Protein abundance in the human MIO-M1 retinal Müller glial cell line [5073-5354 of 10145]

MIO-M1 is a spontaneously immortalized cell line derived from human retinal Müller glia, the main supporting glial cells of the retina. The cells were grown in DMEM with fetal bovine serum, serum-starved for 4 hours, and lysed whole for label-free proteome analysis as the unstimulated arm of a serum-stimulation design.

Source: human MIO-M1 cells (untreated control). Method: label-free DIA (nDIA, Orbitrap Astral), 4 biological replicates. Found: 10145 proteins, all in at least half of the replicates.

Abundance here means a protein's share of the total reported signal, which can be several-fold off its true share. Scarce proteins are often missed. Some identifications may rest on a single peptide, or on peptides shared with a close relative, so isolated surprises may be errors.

{"Symbol": "DPF1", "Protein": "Zinc finger protein neuro-d4", "Amount (ppm)": 15}
{"Symbol": "ANTXR1", "Protein": "Anthrax toxin receptor 1", "Amount (ppm)": 15}
{"Symbol": "DEGS1", "Protein": "Sphingolipid delta(4)-desaturase DES1", "Amount (ppm)": 15}
{"Symbol": "MORC3", "Protein": "MORC family CW-type zinc finger protein 3", "Amount (ppm)": 15}
{"Symbol": "GMEB2", "Protein": "Glucocorticoid modulatory element-binding protein 2", "Amount (ppm)": 15}
{"Symbol": "ABCD1", "Protein": "ATP-binding cassette sub-family D member 1", "Amount (ppm)": 15}
{"Symbol": "RPS19BP1", "Protein": "Active regulator of SIRT1", "Amount (ppm)": 15}
{"Symbol": "ZMYM4", "Protein": "Zinc finger MYM-type protein 4", "Amount (ppm)": 15}
{"Symbol": "MED25", "Protein": "Mediator of RNA polymerase II transcription subunit 25", "Amount (ppm)": 15}
{"Symbol": "SMPD1", "Protein": "Sphingomyelin phosphodiesterase", "Amount (ppm)": 15}
{"Symbol": "JPH2", "Protein": "Junctophilin-2", "Amount (ppm)": 15}
{"Symbol": "CERS6", "Protein": "Ceramide synthase 6", "Amount (ppm)": 15}
{"Symbol": "NAA80", "Protein": "N-alpha-acetyltransferase 80", "Amount (ppm)": 15}
{"Symbol": "CYB5R2", "Protein": "NADH-cytochrome b5 reductase 2", "Amount (ppm)": 15}
{"Symbol": "ACAD8", "Protein": "Isobutyryl-CoA dehydrogenase, mitochondrial", "Amount (ppm)": 15}
{"Symbol": "MRPS11", "Protein": "Small ribosomal subunit protein uS11m", "Amount (ppm)": 15}
{"Symbol": "DSG2", "Protein": "Desmoglein-2", "Amount (ppm)": 15}
{"Symbol": "MTMR9", "Protein": "Myotubularin-related protein 9", "Amount (ppm)": 15}
{"Symbol": "MIOS", "Protein": "GATOR2 complex protein MIOS", "Amount (ppm)": 15}
{"Symbol": "NTAN1", "Protein": "Protein N-terminal asparagine amidohydrolase", "Amount (ppm)": 15}
{"Symbol": "CCDC80", "Protein": "Coiled-coil domain-containing protein 80", "Amount (ppm)": 15}
{"Symbol": "SIRT3", "Protein": "NAD-dependent protein deacetylase sirtuin-3, mitochondrial", "Amount (ppm)": 15}
{"Symbol": "FAM168B", "Protein": "Myelin-associated neurite-outgrowth inhibitor", "Amount (ppm)": 15}
{"Symbol": "PRKG1", "Protein": "cGMP-dependent protein kinase 1", "Amount (ppm)": 15}
{"Symbol": "CAB39L", "Protein": "Calcium-binding protein 39-like", "Amount (ppm)": 15}
{"Symbol": "ZFYVE16", "Protein": "Zinc finger FYVE domain-containing protein 16", "Amount (ppm)": 15}
{"Symbol": "NUSAP1", "Protein": "Nucleolar and spindle-associated protein 1", "Amount (ppm)": 15}
{"Symbol": "ALG11", "Protein": "GDP-Man:Man(3)GlcNAc(2)-PP-Dol alpha-1,2-mannosyltransferase", "Amount (ppm)": 15}
{"Symbol": "EFEMP2", "Protein": "EGF-containing fibulin-like extracellular matrix protein 2", "Amount (ppm)": 15}
{"Symbol": "TAF2", "Protein": "Transcription initiation factor TFIID subunit 2", "Amount (ppm)": 15}
{"Symbol": "STEEP1", "Protein": "STING ER exit protein", "Amount (ppm)": 15}
{"Symbol": "ARAP3", "Protein": "Arf-GAP with Rho-GAP domain, ANK repeat and PH domain-containing protein 3", "Amount (ppm)": 15}
{"Symbol": "EXD2", "Protein": "Exonuclease 3'-5' domain-containing protein 2", "Amount (ppm)": 15}
{"Symbol": "RAPGEF2", "Protein": "Rap guanine nucleotide exchange factor 2", "Amount (ppm)": 15}
{"Symbol": "WDR81", "Protein": "WD repeat-containing protein 81", "Amount (ppm)": 15}
{"Symbol": "SPECC1L", "Protein": "Cytospin-A", "Amount (ppm)": 15}
{"Symbol": "INTS4", "Protein": "Integrator complex subunit 4", "Amount (ppm)": 15}
{"Symbol": "GAN", "Protein": "Gigaxonin", "Amount (ppm)": 15}
{"Symbol": "THTPA", "Protein": "Thiamine-triphosphatase", "Amount (ppm)": 15}
{"Symbol": "TTC19", "Protein": "Tetratricopeptide repeat protein 19, mitochondrial", "Amount (ppm)": 15}
{"Symbol": "CCNH", "Protein": "Cyclin-H", "Amount (ppm)": 15}
{"Symbol": "H2AX", "Protein": "Histone H2AX", "Amount (ppm)": 15}
{"Symbol": "SGSM2", "Protein": "Small G protein signaling modulator 2", "Amount (ppm)": 15}
{"Symbol": "INIP", "Protein": "SOSS complex subunit C", "Amount (ppm)": 15}
{"Symbol": "NHSL3", "Protein": "NHS-like protein 3", "Amount (ppm)": 15}
{"Symbol": "MTARC2", "Protein": "Mitochondrial amidoxime reducing component 2", "Amount (ppm)": 15}
{"Symbol": "HEATR5B", "Protein": "HEAT repeat-containing protein 5B", "Amount (ppm)": 15}
{"Symbol": "AGMAT", "Protein": "Guanidino acid hydrolase, mitochondrial", "Amount (ppm)": 15}
{"Symbol": "NDUFAF5", "Protein": "Arginine-hydroxylase NDUFAF5, mitochondrial", "Amount (ppm)": 15}
{"Symbol": "GCC2", "Protein": "GRIP and coiled-coil domain-containing protein 2", "Amount (ppm)": 15}
{"Symbol": "DYNLT3", "Protein": "Dynein light chain Tctex-type 3", "Amount (ppm)": 15}
{"Symbol": "BBS7", "Protein": "BBSome complex member BBS7", "Amount (ppm)": 15}
{"Symbol": "PIAS2", "Protein": "E3 SUMO-protein ligase PIAS2", "Amount (ppm)": 15}
{"Symbol": "TM7SF3", "Protein": "Transmembrane 7 superfamily member 3", "Amount (ppm)": 15}
{"Symbol": "ARL5B", "Protein": "ADP-ribosylation factor-like protein 5B", "Amount (ppm)": 15}
{"Symbol": "NISCH", "Protein": "Nischarin", "Amount (ppm)": 15}
{"Symbol": "PRR14", "Protein": "Proline-rich protein 14", "Amount (ppm)": 15}
{"Symbol": "KIAA1217", "Protein": "Sickle tail protein homolog", "Amount (ppm)": 15}
{"Symbol": "LDLRAP1", "Protein": "Low density lipoprotein receptor adapter protein 1", "Amount (ppm)": 15}
{"Symbol": "VPS37B", "Protein": "Vacuolar protein sorting-associated protein 37B", "Amount (ppm)": 15}
{"Symbol": "UQCC1", "Protein": "Ubiquinol-cytochrome c reductase complex assembly factor 1", "Amount (ppm)": 15}
{"Symbol": "UBASH3B", "Protein": "Ubiquitin-associated and SH3 domain-containing protein B", "Amount (ppm)": 15}
{"Symbol": "GPHN", "Protein": "Gephyrin", "Amount (ppm)": 15}
{"Symbol": "AIG1", "Protein": "Androgen-induced gene 1 protein", "Amount (ppm)": 15}
{"Symbol": "SAMD4B", "Protein": "Protein Smaug homolog 2", "Amount (ppm)": 15}
{"Symbol": "POLRMT", "Protein": "DNA-directed RNA polymerase, mitochondrial", "Amount (ppm)": 15}
{"Symbol": "ZNHIT6", "Protein": "Box C/D snoRNA protein 1", "Amount (ppm)": 15}
{"Symbol": "NSMAF", "Protein": "Protein FAN", "Amount (ppm)": 15}
{"Symbol": "CCM2", "Protein": "Cerebral cavernous malformations 2 protein", "Amount (ppm)": 15}
{"Symbol": "PTAR1", "Protein": "Protein prenyltransferase alpha subunit repeat-containing protein 1", "Amount (ppm)": 15}
{"Symbol": "SPEN", "Protein": "Msx2-interacting protein", "Amount (ppm)": 15}
{"Symbol": "PTGR2", "Protein": "Prostaglandin reductase 2", "Amount (ppm)": 15}
{"Symbol": "TMEM115", "Protein": "Transmembrane protein 115", "Amount (ppm)": 15}
{"Symbol": "GSTM4", "Protein": "Glutathione S-transferase Mu 4", "Amount (ppm)": 15}
{"Symbol": "MICU2", "Protein": "Calcium uptake protein 2, mitochondrial", "Amount (ppm)": 15}
{"Symbol": "MMS22L", "Protein": "Protein MMS22-like", "Amount (ppm)": 15}
{"Symbol": "SGF29", "Protein": "SAGA-associated factor 29", "Amount (ppm)": 15}
{"Symbol": "GCFC2", "Protein": "Intron Large complex component GCFC2", "Amount (ppm)": 15}
{"Symbol": "TNFRSF12A", "Protein": "Tumor necrosis factor receptor superfamily member 12A", "Amount (ppm)": 15}
{"Symbol": "ATG13", "Protein": "Autophagy-related protein 13", "Amount (ppm)": 15}
{"Symbol": "TRIM5", "Protein": "Tripartite motif-containing protein 5", "Amount (ppm)": 15}
{"Symbol": "GEMIN6", "Protein": "Gem-associated protein 6", "Amount (ppm)": 15}
{"Symbol": "ABCC5", "Protein": "ATP-binding cassette sub-family C member 5", "Amount (ppm)": 15}
{"Symbol": "FER1L4", "Protein": "Fer-1-like protein 4", "Amount (ppm)": 15}
{"Symbol": "H3-3A", "Protein": "Histone H3.3", "Amount (ppm)": 14}
{"Symbol": "YPEL5", "Protein": "Protein yippee-like 5", "Amount (ppm)": 14}
{"Symbol": "PCCB", "Protein": "Propionyl-CoA carboxylase beta chain, mitochondrial", "Amount (ppm)": 14}
{"Symbol": "REXO4", "Protein": "RNA exonuclease 4", "Amount (ppm)": 14}
{"Symbol": "POLR2I", "Protein": "DNA-directed RNA polymerase II subunit RPB9", "Amount (ppm)": 14}
{"Symbol": "RABGAP1L", "Protein": "Rab GTPase-activating protein 1-like", "Amount (ppm)": 14}
{"Symbol": "RBMS1", "Protein": "RNA-binding motif, single-stranded-interacting protein 1", "Amount (ppm)": 14}
{"Symbol": "FAM120B", "Protein": "Constitutive coactivator of peroxisome proliferator-activated receptor gamma", "Amount (ppm)": 14}
{"Symbol": "TSR3", "Protein": "18S rRNA aminocarboxypropyltransferase", "Amount (ppm)": 14}
{"Symbol": "BOD1", "Protein": "Biorientation of chromosomes in cell division protein 1", "Amount (ppm)": 14}
{"Symbol": "FRMD8", "Protein": "FERM domain-containing protein 8", "Amount (ppm)": 14}
{"Symbol": "IL17RA", "Protein": "Interleukin-17 receptor A", "Amount (ppm)": 14}
{"Symbol": "GBP5", "Protein": "Guanylate-binding protein 5", "Amount (ppm)": 14}
{"Symbol": "SETX", "Protein": "Probable helicase senataxin", "Amount (ppm)": 14}
{"Symbol": "ATG101", "Protein": "Autophagy-related protein 101", "Amount (ppm)": 14}
{"Symbol": "TMEM243", "Protein": "Transmembrane protein 243", "Amount (ppm)": 14}
{"Symbol": "QSOX1", "Protein": "Sulfhydryl oxidase 1", "Amount (ppm)": 14}
{"Symbol": "MINDY3", "Protein": "Ubiquitin carboxyl-terminal hydrolase MINDY-3", "Amount (ppm)": 14}
{"Symbol": "PLEKHF1", "Protein": "Pleckstrin homology domain-containing family F member 1", "Amount (ppm)": 14}
{"Symbol": "CLN5", "Protein": "Bis(monoacylglycero)phosphate synthase CLN5", "Amount (ppm)": 14}
{"Symbol": "GPC4", "Protein": "Glypican-4", "Amount (ppm)": 14}
{"Symbol": "UBAP2", "Protein": "Ubiquitin-associated protein 2", "Amount (ppm)": 14}
{"Symbol": "MAPK9", "Protein": "Mitogen-activated protein kinase 9", "Amount (ppm)": 14}
{"Symbol": "ARFRP1", "Protein": "ADP-ribosylation factor-related protein 1", "Amount (ppm)": 14}
{"Symbol": "CKAP2L", "Protein": "Cytoskeleton-associated protein 2-like", "Amount (ppm)": 14}
{"Symbol": "PHRF1", "Protein": "PHD and RING finger domain-containing protein 1", "Amount (ppm)": 14}
{"Symbol": "SLC25A17", "Protein": "Peroxisomal membrane protein PMP34", "Amount (ppm)": 14}
{"Symbol": "ZNF593", "Protein": "Zinc finger protein 593", "Amount (ppm)": 14}
{"Symbol": "TIMMDC1", "Protein": "Complex I assembly factor TIMMDC1, mitochondrial", "Amount (ppm)": 14}
{"Symbol": "NOL4L", "Protein": "Nucleolar protein 4-like", "Amount (ppm)": 14}
{"Symbol": "ARHGAP12", "Protein": "Rho GTPase-activating protein 12", "Amount (ppm)": 14}
{"Symbol": "FDX1", "Protein": "Adrenodoxin, mitochondrial", "Amount (ppm)": 14}
{"Symbol": "PARP12", "Protein": "Protein mono-ADP-ribosyltransferase PARP12", "Amount (ppm)": 14}
{"Symbol": "ERBB4", "Protein": "Receptor tyrosine-protein kinase erbB-4", "Amount (ppm)": 14}
{"Symbol": "TLE3", "Protein": "Transducin-like enhancer protein 3", "Amount (ppm)": 14}
{"Symbol": "DDX19B", "Protein": "ATP-dependent RNA helicase DDX19B", "Amount (ppm)": 14}
{"Symbol": "IBA57", "Protein": "Iron-sulfur cluster assembly factor IBA57, mitochondrial", "Amount (ppm)": 14}
{"Symbol": "VKORC1", "Protein": "Vitamin K epoxide reductase complex subunit 1", "Amount (ppm)": 14}
{"Symbol": "SDC4", "Protein": "Syndecan-4", "Amount (ppm)": 14}
{"Symbol": "ANK3", "Protein": "Ankyrin-3", "Amount (ppm)": 14}
{"Symbol": "DOCK10", "Protein": "Dedicator of cytokinesis protein 10", "Amount (ppm)": 14}
{"Symbol": "C1D", "Protein": "Nuclear nucleic acid-binding protein C1D", "Amount (ppm)": 14}
{"Symbol": "RGS3", "Protein": "Regulator of G-protein signaling 3", "Amount (ppm)": 14}
{"Symbol": "SETD2", "Protein": "Histone-lysine N-methyltransferase SETD2", "Amount (ppm)": 14}
{"Symbol": "TXNIP", "Protein": "Thioredoxin-interacting protein", "Amount (ppm)": 14}
{"Symbol": "DMAC2", "Protein": "Distal membrane-arm assembly complex protein 2", "Amount (ppm)": 14}
{"Symbol": "FAM32A", "Protein": "Protein FAM32A", "Amount (ppm)": 14}
{"Symbol": "OTUD4", "Protein": "OTU domain-containing protein 4", "Amount (ppm)": 14}
{"Symbol": "FBXL12", "Protein": "F-box/LRR-repeat protein 12", "Amount (ppm)": 14}
{"Symbol": "DIAPH3", "Protein": "Protein diaphanous homolog 3", "Amount (ppm)": 14}
{"Symbol": "COG8", "Protein": "Conserved oligomeric Golgi complex subunit 8", "Amount (ppm)": 14}
{"Symbol": "MGA", "Protein": "MAX gene-associated protein", "Amount (ppm)": 14}
{"Symbol": "HYCC1", "Protein": "Hyccin", "Amount (ppm)": 14}
{"Symbol": "MGRN1", "Protein": "E3 ubiquitin-protein ligase MGRN1", "Amount (ppm)": 14}
{"Symbol": "CUTC", "Protein": "Copper homeostasis protein cutC homolog", "Amount (ppm)": 14}
{"Symbol": "TUSC2", "Protein": "Tumor suppressor candidate 2", "Amount (ppm)": 14}
{"Symbol": "CARD19", "Protein": "Caspase recruitment domain-containing protein 19", "Amount (ppm)": 14}
{"Symbol": "TMEM256", "Protein": "Transmembrane protein 256", "Amount (ppm)": 14}
{"Symbol": "TDP1", "Protein": "Tyrosyl-DNA phosphodiesterase 1", "Amount (ppm)": 14}
{"Symbol": "HAUS5", "Protein": "HAUS augmin-like complex subunit 5", "Amount (ppm)": 14}
{"Symbol": "NR2F2", "Protein": "COUP transcription factor 2", "Amount (ppm)": 14}
{"Symbol": "NT5C3B", "Protein": "7-methylguanosine phosphate-specific 5'-nucleotidase", "Amount (ppm)": 14}
{"Symbol": "PEX16", "Protein": "Peroxisomal membrane protein PEX16", "Amount (ppm)": 14}
{"Symbol": "LENG8", "Protein": "Leukocyte receptor cluster member 8", "Amount (ppm)": 14}
{"Symbol": "KDELR3", "Protein": "ER lumen protein-retaining receptor 3", "Amount (ppm)": 14}
{"Symbol": "WDHD1", "Protein": "WD repeat and HMG-box DNA-binding protein 1", "Amount (ppm)": 14}
{"Symbol": "AP4S1", "Protein": "AP-4 complex subunit sigma-1", "Amount (ppm)": 14}
{"Symbol": "PRRC2B", "Protein": "Protein PRRC2B", "Amount (ppm)": 14}
{"Symbol": "LPXN", "Protein": "Leupaxin", "Amount (ppm)": 14}
{"Symbol": "NDRG2", "Protein": "Protein NDRG2", "Amount (ppm)": 14}
{"Symbol": "PDZD8", "Protein": "PDZ domain-containing protein 8", "Amount (ppm)": 14}
{"Symbol": "ZNF800", "Protein": "Zinc finger protein 800", "Amount (ppm)": 14}
{"Symbol": "GTPBP6", "Protein": "Putative GTP-binding protein 6", "Amount (ppm)": 14}
{"Symbol": "KIAA1143", "Protein": "Uncharacterized protein KIAA1143", "Amount (ppm)": 14}
{"Symbol": "SMC5", "Protein": "Structural maintenance of chromosomes protein 5", "Amount (ppm)": 14}
{"Symbol": "MAPK7", "Protein": "Mitogen-activated protein kinase 7", "Amount (ppm)": 14}
{"Symbol": "CAMSAP1", "Protein": "Calmodulin-regulated spectrin-associated protein 1", "Amount (ppm)": 14}
{"Symbol": "DENND4C", "Protein": "DENN domain-containing protein 4C", "Amount (ppm)": 14}
{"Symbol": "TIMELESS", "Protein": "Protein timeless homolog", "Amount (ppm)": 14}
{"Symbol": "WDR7", "Protein": "WD repeat-containing protein 7", "Amount (ppm)": 14}
{"Symbol": "CTDNEP1", "Protein": "CTD nuclear envelope phosphatase 1", "Amount (ppm)": 14}
{"Symbol": "FKBP14", "Protein": "Peptidyl-prolyl cis-trans isomerase FKBP14", "Amount (ppm)": 14}
{"Symbol": "AHCYL2", "Protein": "Adenosylhomocysteinase 3", "Amount (ppm)": 14}
{"Symbol": "RUFY3", "Protein": "Protein RUFY3", "Amount (ppm)": 14}
{"Symbol": "TMUB2", "Protein": "Transmembrane and ubiquitin-like domain-containing protein 2", "Amount (ppm)": 14}
{"Symbol": "HUS1", "Protein": "Checkpoint protein HUS1", "Amount (ppm)": 14}
{"Symbol": "LGALS8", "Protein": "Galectin-8", "Amount (ppm)": 14}
{"Symbol": "GGA3", "Protein": "ADP-ribosylation factor-binding protein GGA3", "Amount (ppm)": 14}
{"Symbol": "THOC7", "Protein": "THO complex subunit 7", "Amount (ppm)": 14}
{"Symbol": "PHF14", "Protein": "PHD finger protein 14", "Amount (ppm)": 14}
{"Symbol": "LIMS2", "Protein": "LIM and senescent cell antigen-like-containing domain protein 2", "Amount (ppm)": 14}
{"Symbol": "HYI", "Protein": "Putative hydroxypyruvate isomerase", "Amount (ppm)": 14}
{"Symbol": "MTHFR", "Protein": "Methylenetetrahydrofolate reductase (NADPH)", "Amount (ppm)": 14}
{"Symbol": "TRAPPC11", "Protein": "Trafficking protein particle complex subunit 11", "Amount (ppm)": 14}
{"Symbol": "AURKB", "Protein": "Aurora kinase B", "Amount (ppm)": 14}
{"Symbol": "PLCXD3", "Protein": "PI-PLC X domain-containing protein 3", "Amount (ppm)": 14}
{"Symbol": "C9orf78", "Protein": "Splicing factor C9orf78", "Amount (ppm)": 14}
{"Symbol": "CDC26", "Protein": "Anaphase-promoting complex subunit CDC26", "Amount (ppm)": 14}
{"Symbol": "PPP1R12C", "Protein": "Protein phosphatase 1 regulatory subunit 12C", "Amount (ppm)": 14}
{"Symbol": "ODR4", "Protein": "Protein odr-4 homolog", "Amount (ppm)": 14}
{"Symbol": "CHCHD4", "Protein": "Mitochondrial intermembrane space import and assembly protein 40", "Amount (ppm)": 14}
{"Symbol": "CYP27A1", "Protein": "Sterol 26-hydroxylase, mitochondrial", "Amount (ppm)": 14}
{"Symbol": "MYO10", "Protein": "Unconventional myosin-X", "Amount (ppm)": 14}
{"Symbol": "PIKFYVE", "Protein": "1-phosphatidylinositol 3-phosphate 5-kinase", "Amount (ppm)": 14}
{"Symbol": "BCAS3", "Protein": "BCAS3 microtubule associated cell migration factor", "Amount (ppm)": 14}
{"Symbol": "SDE2", "Protein": "Splicing regulator SDE2", "Amount (ppm)": 14}
{"Symbol": "PLCB1", "Protein": "1-phosphatidylinositol 4,5-bisphosphate phosphodiesterase beta-1", "Amount (ppm)": 14}
{"Symbol": "DCP1A", "Protein": "mRNA-decapping enzyme 1A", "Amount (ppm)": 14}
{"Symbol": "PIP4K2A", "Protein": "Phosphatidylinositol 5-phosphate 4-kinase type-2 alpha", "Amount (ppm)": 14}
{"Symbol": "NUP210", "Protein": "Nuclear pore membrane glycoprotein 210", "Amount (ppm)": 14}
{"Symbol": "RICTOR", "Protein": "Rapamycin-insensitive companion of mTOR", "Amount (ppm)": 14}
{"Symbol": "TRIM24", "Protein": "Transcription intermediary factor 1-alpha", "Amount (ppm)": 14}
{"Symbol": "SH2B1", "Protein": "SH2B adapter protein 1", "Amount (ppm)": 14}
{"Symbol": "PIK3R2", "Protein": "Phosphatidylinositol 3-kinase regulatory subunit beta", "Amount (ppm)": 14}
{"Symbol": "RASA2", "Protein": "Ras GTPase-activating protein 2", "Amount (ppm)": 14}
{"Symbol": "ID1", "Protein": "DNA-binding protein inhibitor ID-1", "Amount (ppm)": 14}
{"Symbol": "TRAPPC6B", "Protein": "Trafficking protein particle complex subunit 6B", "Amount (ppm)": 14}
{"Symbol": "KMT2A", "Protein": "Histone-lysine N-methyltransferase 2A", "Amount (ppm)": 14}
{"Symbol": "SMDT1", "Protein": "Essential MCU regulator, mitochondrial", "Amount (ppm)": 14}
{"Symbol": "ISYNA1", "Protein": "Inositol-3-phosphate synthase 1", "Amount (ppm)": 14}
{"Symbol": "NDUFAF1", "Protein": "Complex I intermediate-associated protein 30, mitochondrial", "Amount (ppm)": 14}
{"Symbol": "TOR3A", "Protein": "Torsin-3A", "Amount (ppm)": 14}
{"Symbol": "PLEKHA2", "Protein": "Pleckstrin homology domain-containing family A member 2", "Amount (ppm)": 14}
{"Symbol": "KCTD14", "Protein": "BTB/POZ domain-containing protein KCTD14", "Amount (ppm)": 14}
{"Symbol": "SYNPO", "Protein": "Synaptopodin", "Amount (ppm)": 14}
{"Symbol": "MTCL2", "Protein": "Microtubule cross-linking factor 2", "Amount (ppm)": 14}
{"Symbol": "RNGTT", "Protein": "mRNA-capping enzyme", "Amount (ppm)": 14}
{"Symbol": "MTG1", "Protein": "Mitochondrial ribosome-associated GTPase 1", "Amount (ppm)": 14}
{"Symbol": "CCDC90B", "Protein": "Coiled-coil domain-containing protein 90B, mitochondrial", "Amount (ppm)": 14}
{"Symbol": "VAMP5", "Protein": "Vesicle-associated membrane protein 5", "Amount (ppm)": 14}
{"Symbol": "E2F6", "Protein": "Transcription factor E2F6", "Amount (ppm)": 14}
{"Symbol": "PCIF1", "Protein": "mRNA (2'-O-methyladenosine-N(6)-)-methyltransferase", "Amount (ppm)": 14}
{"Symbol": "CHSY1", "Protein": "Chondroitin sulfate synthase 1", "Amount (ppm)": 14}
{"Symbol": "CRTC3", "Protein": "CREB-regulated transcription coactivator 3", "Amount (ppm)": 14}
{"Symbol": "FRMD6", "Protein": "FERM domain-containing protein 6", "Amount (ppm)": 14}
{"Symbol": "MED18", "Protein": "Mediator of RNA polymerase II transcription subunit 18", "Amount (ppm)": 14}
{"Symbol": "CYBRD1", "Protein": "Plasma membrane ascorbate-dependent reductase CYBRD1", "Amount (ppm)": 14}
{"Symbol": "CAMK1", "Protein": "Calcium/calmodulin-dependent protein kinase type 1", "Amount (ppm)": 14}
{"Symbol": "TSEN15", "Protein": "tRNA-splicing endonuclease subunit Sen15", "Amount (ppm)": 14}
{"Symbol": "MAP3K3", "Protein": "Mitogen-activated protein kinase kinase kinase 3", "Amount (ppm)": 14}
{"Symbol": "POU2F1", "Protein": "POU domain, class 2, transcription factor 1", "Amount (ppm)": 14}
{"Symbol": "FBXO30", "Protein": "F-box only protein 30", "Amount (ppm)": 14}
{"Symbol": "FBXO4", "Protein": "F-box only protein 4", "Amount (ppm)": 14}
{"Symbol": "ERVK3-1", "Protein": "Endogenous retrovirus group K3 member 1", "Amount (ppm)": 14}
{"Symbol": "TTC13", "Protein": "Tetratricopeptide repeat protein 13", "Amount (ppm)": 14}
{"Symbol": "NKTR", "Protein": "NK-tumor recognition protein", "Amount (ppm)": 14}
{"Symbol": "NEMP1", "Protein": "Nuclear envelope integral membrane protein 1", "Amount (ppm)": 14}
{"Symbol": "PHF3", "Protein": "PHD finger protein 3", "Amount (ppm)": 14}
{"Symbol": "CIZ1", "Protein": "Cip1-interacting zinc finger protein", "Amount (ppm)": 14}
{"Symbol": "RAMACL", "Protein": "RNA guanine-N7 methyltransferase-activating subunit-like protein", "Amount (ppm)": 14}
{"Symbol": "CCNA2", "Protein": "Cyclin-A2", "Amount (ppm)": 14}
{"Symbol": "PI4KB", "Protein": "Phosphatidylinositol 4-kinase beta", "Amount (ppm)": 14}
{"Symbol": "PPP1R21", "Protein": "Protein phosphatase 1 regulatory subunit 21", "Amount (ppm)": 14}
{"Symbol": "HNMT", "Protein": "Histamine N-methyltransferase", "Amount (ppm)": 14}
{"Symbol": "REEP3", "Protein": "Receptor expression-enhancing protein 3", "Amount (ppm)": 14}
{"Symbol": "RIOK2", "Protein": "Serine/threonine-protein kinase RIO2", "Amount (ppm)": 14}
{"Symbol": "PTPRZ1", "Protein": "Receptor-type tyrosine-protein phosphatase zeta", "Amount (ppm)": 14}
{"Symbol": "SMARCAL1", "Protein": "SWI/SNF-related matrix-associated actin-dependent regulator of chromatin subfamily A-like protein 1", "Amount (ppm)": 14}
{"Symbol": "CDK13", "Protein": "Cyclin-dependent kinase 13", "Amount (ppm)": 14}
{"Symbol": "SSH3", "Protein": "Protein phosphatase Slingshot homolog 3", "Amount (ppm)": 14}
{"Symbol": "STBD1", "Protein": "Starch-binding domain-containing protein 1", "Amount (ppm)": 14}
{"Symbol": "SNX33", "Protein": "Sorting nexin-33", "Amount (ppm)": 14}
{"Symbol": "KANK1", "Protein": "KN motif and ankyrin repeat domain-containing protein 1", "Amount (ppm)": 14}
{"Symbol": "C9orf50", "Protein": "Uncharacterized protein C9orf50", "Amount (ppm)": 14}
{"Symbol": "DCTN6", "Protein": "Dynactin subunit 6", "Amount (ppm)": 13}
{"Symbol": "PHACTR4", "Protein": "Phosphatase and actin regulator 4", "Amount (ppm)": 13}
{"Symbol": "MBD1", "Protein": "Methyl-CpG-binding domain protein 1", "Amount (ppm)": 13}
{"Symbol": "PKD2", "Protein": "Polycystin-2", "Amount (ppm)": 13}
{"Symbol": "ZNF318", "Protein": "Zinc finger protein 318", "Amount (ppm)": 13}
{"Symbol": "SLC25A25", "Protein": "Mitochondrial adenyl nucleotide antiporter SLC25A25", "Amount (ppm)": 13}
{"Symbol": "SRCAP", "Protein": "Helicase SRCAP", "Amount (ppm)": 13}
{"Symbol": "PARL", "Protein": "Presenilin-associated rhomboid-like protein, mitochondrial", "Amount (ppm)": 13}
{"Symbol": "SPATS2", "Protein": "Spermatogenesis-associated serine-rich protein 2", "Amount (ppm)": 13}
{"Symbol": "PHC2", "Protein": "Polyhomeotic-like protein 2", "Amount (ppm)": 13}
{"Symbol": "DHRSX", "Protein": "Polyprenol dehydrogenase", "Amount (ppm)": 13}
{"Symbol": "PIGG", "Protein": "GPI ethanolamine phosphate transferase 2, catalytic subunit", "Amount (ppm)": 13}
{"Symbol": "NGDN", "Protein": "Neuroguidin", "Amount (ppm)": 13}
{"Symbol": "SYNE3", "Protein": "Nesprin-3", "Amount (ppm)": 13}
{"Symbol": "RALGAPB", "Protein": "Ral GTPase-activating protein subunit beta", "Amount (ppm)": 13}
{"Symbol": "C1orf52", "Protein": "UPF0690 protein C1orf52", "Amount (ppm)": 13}
{"Symbol": "TMEM131", "Protein": "Transmembrane protein 131", "Amount (ppm)": 13}
{"Symbol": "SASS6", "Protein": "Spindle assembly abnormal protein 6 homolog", "Amount (ppm)": 13}
{"Symbol": "KDM5C", "Protein": "Lysine-specific demethylase 5C", "Amount (ppm)": 13}
{"Symbol": "ERCC4", "Protein": "DNA repair endonuclease XPF", "Amount (ppm)": 13}
{"Symbol": "JAM3", "Protein": "Junctional adhesion molecule C", "Amount (ppm)": 13}
{"Symbol": "ZNF148", "Protein": "Zinc finger protein 148", "Amount (ppm)": 13}
{"Symbol": "PDK3", "Protein": "[Pyruvate dehydrogenase (acetyl-transferring)] kinase isozyme 3, mitochondrial", "Amount (ppm)": 13}
{"Symbol": "GPN3", "Protein": "GPN-loop GTPase 3", "Amount (ppm)": 13}
{"Symbol": "ITFG1", "Protein": "T-cell immunomodulatory protein", "Amount (ppm)": 13}
{"Symbol": "MB21D2", "Protein": "Nucleotidyltransferase MB21D2", "Amount (ppm)": 13}
{"Symbol": "THBS3", "Protein": "Thrombospondin-3", "Amount (ppm)": 13}
{"Symbol": "SSNA1", "Protein": "Microtubule nucleation factor SSNA1", "Amount (ppm)": 13}
{"Symbol": "BAG4", "Protein": "BAG family molecular chaperone regulator 4", "Amount (ppm)": 13}
{"Symbol": "MINK1", "Protein": "Misshapen-like kinase 1", "Amount (ppm)": 13}
{"Symbol": "HDAC5", "Protein": "Histone deacetylase 5", "Amount (ppm)": 13}
{"Symbol": "UBAP1", "Protein": "Ubiquitin-associated protein 1", "Amount (ppm)": 13}
{"Symbol": "HCK", "Protein": "Tyrosine-protein kinase HCK", "Amount (ppm)": 13}
{"Symbol": "SETDB1", "Protein": "Histone-lysine N-methyltransferase SETDB1", "Amount (ppm)": 13}